## Arabidopsis thaliana TOL4 TOM1-like protein 4

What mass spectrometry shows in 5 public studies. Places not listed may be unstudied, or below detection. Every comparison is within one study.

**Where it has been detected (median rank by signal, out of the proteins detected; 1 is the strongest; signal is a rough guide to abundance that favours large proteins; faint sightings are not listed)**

• whole plant — #4100 of 10000 (1 study)
• seedling — #3100 of 5800 (1 study)
• seed — #4800 of 7800 (1 study)

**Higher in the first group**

• ciaf1-1 mutant vs wild type Col-0 — leaves of mature rosette of Arabidopsis thaliana — 1.5-fold (n=2)
• nitrogen starvation vs control with nitrogen, in atg8 nine-gene mutant — Arabidopsis thaliana plants — quantified only in atg8 N starvation (n=4)